# Schizosaccharomyces pombe SPAC9E9.04, Uncharacterized protein C9E9.04 [O14290]

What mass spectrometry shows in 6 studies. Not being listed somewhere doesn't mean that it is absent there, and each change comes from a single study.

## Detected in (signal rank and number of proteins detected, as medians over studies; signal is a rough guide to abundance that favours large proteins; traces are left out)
- cultured cells [rank 770 of 2400 (4 studies, 530 to 1400)]

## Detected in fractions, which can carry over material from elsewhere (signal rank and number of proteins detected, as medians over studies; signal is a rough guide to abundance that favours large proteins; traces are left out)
- cultured cells, culture medium [rank 500 of 2800 (1 study)]

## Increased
- thiamine (5 h, slp1 repression) vs 0 h, in fission yeast p41-nmt1:slp1 cells grown in EMM: 1.6-fold (n=4)
- thiamine (6 h, slp1 repression) vs 0 h, in fission yeast p41-nmt1:slp1 cells grown in EMM: 1.7-fold (n=4)

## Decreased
- phosphate-free medium for 24 h vs before starvation, in Schizosaccharomyces pombe whole-cell lysates: 1.5-fold